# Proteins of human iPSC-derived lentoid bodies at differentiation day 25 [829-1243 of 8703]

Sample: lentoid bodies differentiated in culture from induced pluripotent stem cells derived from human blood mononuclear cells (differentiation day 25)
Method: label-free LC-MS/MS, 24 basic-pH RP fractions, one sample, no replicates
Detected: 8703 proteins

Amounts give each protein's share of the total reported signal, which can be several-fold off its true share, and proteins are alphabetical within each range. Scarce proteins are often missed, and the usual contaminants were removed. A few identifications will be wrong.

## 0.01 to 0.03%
ATP-binding cassette sub-family F member 1 (ABCF1)
3-ketoacyl-CoA thiolase, mitochondrial (ACAA2)
Very long-chain specific acyl-CoA dehydrogenase, mitochondrial (ACADVL)
Golgi resident protein GCP60 (ACBD3)
Apoptotic chromatin condensation inducer in the nucleus (ACIN1)
Actin-like protein 6A (ACTL6A)
Adenosine deaminase (ADA)
Disintegrin and metalloproteinase domain-containing protein 10 (ADAM10)
Double-stranded RNA-specific adenosine deaminase (ADAR)
Acireductone dioxygenase (ADI1)
Adenylosuccinate lyase (ADSL)
Adenylosuccinate synthetase isozyme 2 (ADSS2)
Actin filament-associated protein 1-like 2 (AFAP1L2)
Activator of 90 kDa heat shock protein ATPase homolog 1 (AHSA1)
Apoptosis-inducing factor 1, mitochondrial (AIFM1)
Aminoacyl tRNA synthase complex-interacting multifunctional protein 1 (AIMP1)
Adenylate kinase isoenzyme 1 (AK1)
Adenylate kinase 2, mitochondrial (AK2)
Aflatoxin B1 aldehyde reductase member 2 (AKR7A2)
Retinal dehydrogenase 2 (ALDH1A2)
Methylmalonate-semialdehyde/malonate-semialdehyde dehydrogenase [acylating], mitochondrial (ALDH6A1)
4-trimethylaminobutyraldehyde dehydrogenase (ALDH9A1)
Alpha-methylacyl-CoA racemase (AMACR)
Angiopoietin-related protein 2 (ANGPTL2)
Ankyrin-3 (ANK3)
Rabankyrin-5 (ANKFY1)
Acidic leucine-rich nuclear phosphoprotein 32 family member E (ANP32E)
Annexin A4 (ANXA4)
Annexin A7 (ANXA7)
AP-2 complex subunit mu (AP2M1)
AP-3 complex subunit mu-1 (AP3M1)
Acylamino-acid-releasing enzyme (APEH)
Apoptosis inhibitor 5 (API5)
Apolipoprotein E (APOE)
Rho guanine nucleotide exchange factor 1 (ARHGEF1)
ADP-ribosylation factor-like protein 3 (ARL3)
ADP-ribosylation factor-like protein 8B (ARL8B)
Actin-related protein 2/3 complex subunit 1A (ARPC1A)
Actin-related protein 2/3 complex subunit 3 (ARPC3)
Beta-arrestin-1 (ARRB1)
Arylsulfatase A (ARSA)
Acid ceramidase (ASAH1)
Activating signal cointegrator 1 complex subunit 3 (ASCC3)
Probable bifunctional dTTP/UTP pyrophosphatase/methyltransferase protein (ASMTL)
Aspartyl/asparaginyl beta-hydroxylase (ASPH)
Atlastin-3 (ATL3)
ATP synthase F(1) complex subunit gamma, mitochondrial (ATP5F1C)
ATP synthase peripheral stalk subunit b, mitochondrial (ATP5PB)
ATP synthase peripheral stalk subunit d, mitochondrial (ATP5PD)
V-type proton ATPase catalytic subunit A (ATP6V1A)
V-type proton ATPase subunit E 1 (ATP6V1E1)
Ataxin-2-like protein (ATXN2L)
BAG family molecular chaperone regulator 3 (BAG3)
Myc box-dependent-interacting protein 1 (BIN1)
Bleomycin hydrolase (BLMH)
Flavin reductase (NADPH) (BLVRB)
Basigin (BSG)
Mitotic checkpoint protein BUB3 (BUB3)
eIF5-mimic protein 2 (BZW1)
eIF5-mimic protein 1 (BZW2)
Complement component 1 Q subcomponent-binding protein, mitochondrial (C1QBP)
Calcyclin-binding protein (CACYBP)
Caprin-1 (CAPRIN1)
Calcium-regulated heat-stable protein 1 (CARHSP1)
Cysteine--tRNA ligase, cytoplasmic (CARS1)
Peripheral plasma membrane protein CASK (CASK)
Calpastatin (CAST)
Caveolae-associated protein 1 (CAVIN1)
Chromobox protein homolog 5 (CBX5)
CD63 antigen (CD63)
CD81 antigen (CD81)
Cell division control protein 42 homolog (CDC42)
Serine/threonine-protein kinase MRCK beta (CDC42BPB)
Cell division cycle 5-like protein (CDC5L)
Cadherin-2 (CDH2)
Cell surface hyaluronidase CEMIP2 (CEMIP2)
Centrosomal protein of 170 kDa (CEP170)
Calponin-1 (CNN1)
2',3'-cyclic-nucleotide 3'-phosphodiesterase (CNP)
Protein canopy homolog 3 (CNPY3)
COMM domain-containing protein 4 (COMMD4)
Coatomer subunit gamma-2 (COPG2)
COP9 signalosome complex subunit 2 (COPS2)
Coronin-1C (CORO1C)
Coronin-7 (CORO7)
Cytochrome c oxidase subunit 5A, mitochondrial (COX5A)
Cytochrome c oxidase subunit 5B, mitochondrial (COX5B)
Copine-1 (CPNE1)
Copine-3 (CPNE3)
Adapter molecule crk (CRK)
Crk-like protein (CRKL)
Casein kinase II subunit alpha (CSNK2A1/CSNK2A3)
Cysteine and glycine-rich protein 1 (CSRP1)
C-terminal-binding protein 1 (CTBP1)
Collagen triple helix repeat-containing protein 1 (CTHRC1)
Dipeptidyl peptidase 1 (CTSC)
Cullin-2 (CUL2)
Cullin-3 (CUL3)
Cytochrome c1, heme protein, mitochondrial (CYC1)
Cytochrome c (CYCS)
Cytoplasmic FMR1-interacting protein 1 (CYFIP1)
CYFIP-related Rac1 interactor B (CYRIB)
CXXC motif containing zinc binding protein (CZIB)
DAZ-associated protein 1 (DAZAP1)
Serine/threonine-protein kinase DCLK2 (DCLK2)
Probable ATP-dependent RNA helicase DDX23 (DDX23)
ATP-dependent RNA helicase DDX42 (DDX42)
Probable ATP-dependent RNA helicase DDX46 (DDX46)
2,4-dienoyl-CoA reductase [(3E)-enoyl-CoA-producing], mitochondrial (DECR1)
Protein diaphanous homolog 1 (DIAPH1)
H/ACA ribonucleoprotein complex subunit DKC1 (DKC1)
Dihydrolipoyllysine-residue acetyltransferase component of pyruvate dehydrogenase complex, mitochondrial (DLAT)
Dihydrolipoyl dehydrogenase, mitochondrial (DLD)
Dihydrolipoyllysine-residue succinyltransferase component of 2-oxoglutarate dehydrogenase complex, mitochondrial (DLST)
Dystrophin (DMD)
DnaJ homolog subfamily A member 1 (DNAJA1)
DnaJ homolog subfamily B member 11 (DNAJB11)
Dipeptidyl peptidase 3 (DPP3)
Dipeptidyl peptidase 2 (DPP7)
Protein Dr1 (DR1)
Developmentally-regulated GTP-binding protein 1 (DRG1)
Destrin (DSTN)
Cytoplasmic dynein 1 intermediate chain 2 (DYNC1I2)
Cytoplasmic dynein 1 light intermediate chain 1 (DYNC1LI1)
Cytoplasmic dynein 1 light intermediate chain 2 (DYNC1LI2)
Endothelin-converting enzyme 1 (ECE1)
Proteasome adapter and scaffold protein ECM29 (ECPAS)
Enhancer of mRNA-decapping protein 4 (EDC4)
Elongation factor 1-beta (EEF1B2)
EGF-containing fibulin-like extracellular matrix protein 2 (EFEMP2)
EH domain-containing protein 2 (EHD2)
Eukaryotic translation initiation factor 2 subunit 2 (EIF2S2)
Eukaryotic translation initiation factor 3 subunit D (EIF3D)
Eukaryotic translation initiation factor 3 subunit E (EIF3E)
Eukaryotic translation initiation factor 3 subunit F (EIF3F)
Eukaryotic translation initiation factor 3 subunit I (EIF3I)
Eukaryotic translation initiation factor 3 subunit K (EIF3K)
Eukaryotic translation initiation factor 5 (EIF5)
Emerin (EMD)
Gamma-enolase (ENO2)
Ectonucleotide pyrophosphatase/phosphodiesterase family member 1 (ENPP1)
Epiplakin (EPPK1)
Epidermal growth factor receptor substrate 15-like 1 (EPS15L1)
Endoplasmic reticulum aminopeptidase 1 (ERAP1)
Endoplasmic reticulum-Golgi intermediate compartment protein 1 (ERGIC1)
Erlin-2 (ERLIN2)
FAS-associated factor 2 (FAF2)
Constitutive coactivator of PPAR-gamma-like protein 1 (FAM120A)
Protein FAM98B (FAM98B)
FERM, ARHGEF and pleckstrin domain-containing protein 1 (FARP1)
Phenylalanine--tRNA ligase beta subunit (FARSB)
Protocadherin Fat 1 (FAT1)
Filamin-binding LIM protein 1 (FBLIM1)
Fumarate hydratase, mitochondrial (FH)
Four and a half LIM domains protein 1 (FHL1)
Four and a half LIM domains protein 2 (FHL2)
Peptidyl-prolyl cis-trans isomerase FKBP7 (FKBP7)
Peptidyl-prolyl cis-trans isomerase FKBP9 (FKBP9)
Flotillin-1 (FLOT1)
Ferritin heavy chain (FTH1)
Far upstream element-binding protein 3 (FUBP3)
Ras GTPase-activating protein-binding protein 2 (G3BP2)
Galactokinase (GALK1)
Glutamine amidotransferase-like class 1 domain-containing protein 3, mitochondrial (GATD3)
1,4-alpha-glucan-branching enzyme (GBE1)
ATPase GET3 (GET3)
Glyoxalase domain-containing protein 4 (GLOD4)
GMP synthase [glutamine-hydrolyzing] (GMPS)
Guanine nucleotide-binding protein G(s) subunit alpha isoforms short (GNAS)
Glucosamine-6-phosphate deaminase 1 (GNPDA1)
N-acetylglucosamine-6-sulfatase (GNS)
Golgin subfamily A member 2 (GOLGA2)
Glycerol-3-phosphate acyltransferase 1, mitochondrial (GPAM)
Glypican-4 (GPC4)
Glutathione peroxidase 1 (GPX1)
Glutathione peroxidase 7 (GPX7)
Probable glutathione peroxidase 8 (GPX8)
Eukaryotic peptide chain release factor GTP-binding subunit ERF3A (GSPT1)
Glutathione reductase, mitochondrial (GSR)
Glutathione synthetase (GSS)
Glutathione S-transferase Mu 2 (GSTM2)
Glutathione S-transferase Mu 3 (GSTM3)
Histone H2B type 2-E (H2BC21/H2BC3/H2BC17/…)
Histone H3.1 (H3C1)
GDH/6PGL endoplasmic bifunctional protein (H6PD)
Very-long-chain (3R)-3-hydroxyacyl-CoA dehydratase 3 (HACD3)
Hyaluronan and proteoglycan link protein 3 (HAPLN3)
Host cell factor 1 (HCFC1)
Histone deacetylase 2 (HDAC2)
Hepatocyte growth factor (HGF)
Hepatocyte growth factor-regulated tyrosine kinase substrate (HGS)
HLA class I histocompatibility antigen, A alpha chain (HLA-A)
High mobility group protein B2 (HMGB2)
Hydroxymethylglutaryl-CoA synthase, cytoplasmic (HMGCS1)
Heterogeneous nuclear ribonucleoprotein H2 (HNRNPH2)
Heterogeneous nuclear ribonucleoprotein H3 (HNRNPH3)
Putative heat shock protein HSP 90-beta 2 (HSP90AB2P)
Heat shock-related 70 kDa protein 2 (HSPA2)
Heat shock protein beta-6 (HSPB6)
10 kDa heat shock protein, mitochondrial (HSPE1)
Insulin-degrading enzyme (IDE)
Insulin-like growth factor-binding protein 3 (IGFBP3)
Insulin (INS/INS-IGF2)
Importin-4 (IPO4)
Importin-9 (IPO9)
Integrin alpha-5 (ITGA5)
Inosine triphosphate pyrophosphatase (ITPA)
Intersectin-1 (ITSN1)
Jupiter microtubule associated homolog 1 (JPT1)
Junction plakoglobin (JUP)
Importin subunit alpha-4 (KPNA3)
Laminin subunit alpha-1 (LAMA1)
Laminin subunit beta-2 (LAMB2)
Lysosome-associated membrane glycoprotein 1 (LAMP1)
Ragulator complex protein LAMTOR3 (LAMTOR3)
Cytosol aminopeptidase (LAP3)
La-related protein 1 (LARP1)
Mitochondrial proton/calcium exchanger protein (LETM1)
LIM domain and actin-binding protein 1 (LIMA1)
Protein lin-28 homolog A (LIN28A)
Lethal(2) giant larvae protein homolog 1 (LLGL1)
Vesicular integral-membrane protein VIP36 (LMAN2)
Lon protease homolog, mitochondrial (LONP1)
Leucine-rich repeat-containing protein 40 (LRRC40)
Latent-transforming growth factor beta-binding protein 1 (LTBP1)
Latent-transforming growth factor beta-binding protein 4 (LTBP4)
Putative RNA-binding protein Luc7-like 2 (LUC7L2)
Protein LZIC (LZIC)
Lysosomal alpha-mannosidase (MAN2B1)
Microtubule-associated protein 1A (MAP1A)
MARCKS-related protein (MARCKSL1)
Matrilin-2 (MATN2)
Multiple coagulation factor deficiency protein 2 (MCFD2)
DNA replication licensing factor MCM2 (MCM2)
DNA replication licensing factor MCM3 (MCM3)
DNA replication licensing factor MCM5 (MCM5)
Midkine (MDK)
LRP chaperone MESD (MESD)
Microfibrillar-associated protein 2 (MFAP2)
Lactadherin (MFGE8)
Malectin (MLEC)
Neprilysin (MME)
MMS19 nucleotide excision repair protein homolog (MMS19)
Mitochondrial carrier homolog 2 (MTCH2)
Myotrophin (MTPN)
Mevalonate kinase (MVK)
Unconventional myosin-Va (MYO5A)
Unconventional myosin-IXb (MYO9B)
Alpha-N-acetylgalactosaminidase (NAGA)
Alpha-N-acetylglucosaminidase (NAGLU)
N-acetylneuraminate-9-phosphate synthase (NANS)
Alpha-soluble NSF attachment protein (NAPA)
Nck-associated protein 1 (NCKAP1)
NADH-ubiquinone oxidoreductase 75 kDa subunit, mitochondrial (NDUFS1)
Na(+)/H(+) exchange regulatory cofactor NHE-RF1 (NHERF1)
Glycylpeptide N-tetradecanoyltransferase 1 (NMT1)
NAD(P) transhydrogenase, mitochondrial (NNT)
BOS complex subunit NOMO2 (NOMO2/NOMO3/NOMO1)
NPC intracellular cholesterol transporter 2 (NPC2)
RNA cytosine C(5)-methyltransferase NSUN2 (NSUN2)
Nuclear migration protein nudC (NUDC)
Cleavage and polyadenylation specificity factor subunit 5 (NUDT21)
Nuclear pore complex protein Nup133 (NUP133)
Nuclear pore glycoprotein p62 (NUP62)
Nuclear pore complex protein Nup93 (NUP93)
Nuclear pore complex protein Nup98-Nup96 (NUP98)
Nucleoredoxin (NXN)
Dynamin-like GTPase OPA1, mitochondrial (OPA1)
Serine/threonine-protein kinase OSR1 (OXSR1)
Endoplasmic reticulum protein SC65 (P3H4)
Polyadenylate-binding protein 4 (PABPC4)
Platelet-activating factor acetylhydrolase IB subunit alpha2 (PAFAH1B2)
Platelet-activating factor acetylhydrolase IB subunit alpha1 (PAFAH1B3)
Alpha-parvin (PARVA)
Protein RRP5 homolog (PDCD11)
Pyruvate dehydrogenase E1 component subunit beta, mitochondrial (PDHB)
PDZ and LIM domain protein 4 (PDLIM4)
Pyridoxal-dependent decarboxylase domain-containing protein 1 (PDXDC1)
Xaa-Pro dipeptidase (PEPD)
Phosphopentomutase (PGM2)
14 kDa phosphohistidine phosphatase (PHPT1)
Phospholipase A-2-activating protein (PLAA)
Plexin-B2 (PLXNB2)
Pinin (PNN)
Purine nucleoside phosphorylase (PNP)
Pogo transposable element with ZNF domain (POGZ)
DNA-directed RNA polymerase II subunit RPB2 (POLR2B)
Amidophosphoribosyltransferase (PPAT)
Liprin-beta-1 (PPFIBP1)
Serine/threonine-protein phosphatase 2A 55 kDa regulatory subunit B alpha isoform (PPP2R2A)
Serine/threonine-protein phosphatase 5 (PPP5C)
cAMP-dependent protein kinase catalytic subunit alpha (PRKACA)
cAMP-dependent protein kinase type II-alpha regulatory subunit (PRKAR2A)
Pre-mRNA-processing factor 6 (PRPF6)
Ribose-phosphate pyrophosphokinase 1 (PRPS1)
Protein PRRC2C (PRRC2C)
Peroxiredoxin-like 2A (PRXL2A)
Proteasome subunit beta type-2 (PSMB2)
26S proteasome non-ATPase regulatory subunit 7 (PSMD7)
26S proteasome non-ATPase regulatory subunit 8 (PSMD8)
Paraspeckle component 1 (PSPC1)
Prostaglandin F2 receptor negative regulator (PTGFRN)
Focal adhesion kinase 1 (PTK2)
Poly(U)-binding-splicing factor PUF60 (PUF60)
Putative uncharacterized protein LOC400499 (Q6ZTK2)
KH domain-containing RNA-binding protein QKI (QKI)
Rab3 GTPase-activating protein non-catalytic subunit (RAB3GAP2)
Ras-related protein Rab-5A (RAB5A)
RNA-binding protein Raly (RALY)
Ran-binding protein 3 (RANBP3)
Ran GTPase-activating protein 1 (RANGAP1)
Rap1 GTPase-GDP dissociation stimulator 1 (RAP1GDS1)
RNA-binding protein 25 (RBM25)
RNA-binding protein 3 (RBM3)
RNA-binding protein 4 (RBM4)
RNA-binding protein 8A (RBM8A)
Reticulocalbin-2 (RCN2)
Radixin (RDX)
E3 ubiquitin-protein ligase RNF213 (RNF213)
Rho-associated protein kinase 2 (ROCK2)
Replication protein A 70 kDa DNA-binding subunit (RPA1)
Large ribosomal subunit protein uL13 (RPL13A/RPL13AP3)
Large ribosomal subunit protein eL15 (RPL15)
Large ribosomal subunit protein eL20 (RPL18A)
Large ribosomal subunit protein eL19 (RPL19)
Large ribosomal subunit protein uL24 (RPL26)
Large ribosomal subunit protein eL28 (RPL28)
Small ribosomal subunit protein eS21 (RPS21)
Small ribosomal subunit protein eS26 (RPS26/RPS26P11)
Ribosomal protein eS27-like (RPS27L)
Remodeling and spacing factor 1 (RSF1)
Ribosomal L1 domain-containing protein 1 (RSL1D1)
Rotatin (RTTN)
Protein S100-A10 (S100A10)
Protein S100-A11 (S100A11)
Small COPII coat GTPase SAR1A (SAR1A)
SAP domain-containing ribonucleoprotein (SARNP)
N-terminal kinase-like protein (SCYL1)
Succinate dehydrogenase [ubiquinone] flavoprotein subunit, mitochondrial (SDHA)
Protein transport protein Sec16A (SEC16A)
SEC23-interacting protein (SEC23IP)
Protein transport protein Sec24C (SEC24C)
Translocation protein SEC63 homolog (SEC63)
Splicing factor 3A subunit 3 (SF3A3)
Secreted frizzled-related protein 1 (SFRP1)
Sideroflexin-1 (SFXN1)
SH3 and PX domain-containing protein 2B (SH3PXD2B)
Superkiller complex protein 2 (SKIC2)
Superkiller complex protein 3 (SKIC3)
S-phase kinase-associated protein 1 (SKP1)
Mitochondrial adenyl nucleotide antiporter SLC25A24 (SLC25A24)
SWI/SNF-related matrix-associated actin-dependent regulator of chromatin subfamily A member 5 (SMARCA5)
SWI/SNF complex subunit SMARCC1 (SMARCC1)
SWI/SNF complex subunit SMARCC2 (SMARCC2)
Structural maintenance of chromosomes protein 1A (SMC1A)
Structural maintenance of chromosomes protein 3 (SMC3)
Structural maintenance of chromosomes flexible hinge domain-containing protein 1 (SMCHD1)
NHP2-like protein 1 (SNU13)
Sorbitol dehydrogenase (SORD)
Proto-oncogene tyrosine-protein kinase Src (SRC)
Sorcin (SRI)
Spermidine synthase (SRM)
Signal recognition particle 14 kDa protein (SRP14)
Signal recognition particle subunit SRP72 (SRP72)
Signal recognition particle 9 kDa protein (SRP9)
Sushi repeat-containing protein SRPX2 (SRPX2)
Serrate RNA effector molecule homolog (SRRT)
Serine/arginine-rich splicing factor 2 (SRSF2)
Serine/arginine-rich splicing factor 3 (SRSF3)
Serine/arginine-rich splicing factor 5 (SRSF5)
Serine/arginine-rich splicing factor 7 (SRSF7)
FACT complex subunit SSRP1 (SSRP1)
Signal transducer and activator of transcription 1-alpha/beta (STAT1)
Stomatin (STOM)
Succinate--CoA ligase [GDP-forming] subunit beta, mitochondrial (SUCLG2)
Protein SGT1 homolog (SUGT1)
Small ubiquitin-related modifier 2 (SUMO2/SUMO4/SUMO3)
SUN domain-containing protein 2 (SUN2)
Surfeit locus protein 4 (SURF4)
TAR DNA-binding protein 43 (TARDBP)
Tubulin-specific chaperone D (TBCD)
Transcription elongation regulator 1 (TCERG1)
Treacle protein (TCOF1)
Transforming growth factor beta-1-induced transcript 1 protein (TGFB1I1)
Metalloproteinase inhibitor 3 (TIMP3)
Triokinase/FMN cyclase (TKFC)
Transmembrane 9 superfamily member 2 (TM9SF2)
Transmembrane emp24 domain-containing protein 7 (TMED7/TICAM2)
Transmembrane protein 43 (TMEM43)
Tensin-1 (TNS1)
DNA topoisomerase 2-beta (TOP2B)
Torsin-1A-interacting protein 1 (TOR1AIP1)
Heat shock protein 75 kDa, mitochondrial (TRAP1)
E3 ubiquitin-protein ligase TRIM4 (TRIM4)
Thyroid receptor-interacting protein 6 (TRIP6)
Tetratricopeptide repeat protein 17 (TTC17)
Tubulin--tyrosine ligase-like protein 12 (TTLL12)
Thioredoxin domain-containing protein 17 (TXNDC17)
NEDD8-activating enzyme E1 catalytic subunit (UBA3)
Ubiquitin-conjugating enzyme E2 D2 (UBE2D2/UBE2D3)
SUMO-conjugating enzyme UBC9 (UBE2I)
Cytochrome b-c1 complex subunit 6, mitochondrial (UQCRH)
Utrophin (UTRN)
Vesicle-associated membrane protein-associated protein A (VAPA)
Vasodilator-stimulated phosphoprotein (VASP)
Non-selective voltage-gated ion channel VDAC3 (VDAC3)
Intermembrane lipid transfer protein VPS13C (VPS13C)
Vacuolar protein sorting-associated protein 26A (VPS26A)
Vacuolar protein sorting-associated protein 4B (VPS4B)
WW domain-binding protein 11 (WBP11)
WD repeat and FYVE domain-containing protein 1 (WDFY1)
Synaptobrevin homolog YKT6 (YKT6)
Zinc finger CCCH-type antiviral protein 1-like (ZC3HAV1L)
BUB3-interacting and GLEBS motif-containing protein ZNF207 (ZNF207)
Zinc finger protein 512 (ZNF512)